## LDHA (L-lactate dehydrogenase), Felis catus

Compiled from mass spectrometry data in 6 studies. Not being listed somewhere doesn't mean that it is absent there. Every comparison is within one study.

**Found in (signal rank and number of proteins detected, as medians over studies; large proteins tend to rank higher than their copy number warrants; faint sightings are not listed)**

* skeletal muscle  #140 of 2100 (1 study)
* renal medulla  #210 of 2400 (1 study)
* brain  #190 of 1300 (1 study)
* renal cortex  #300 of 2600 (1 study)
* heart  #160 of 530 (1 study)
* oocytes  #470 of 3200 (1 study)
* blood serum  #410 of 1600 (1 study)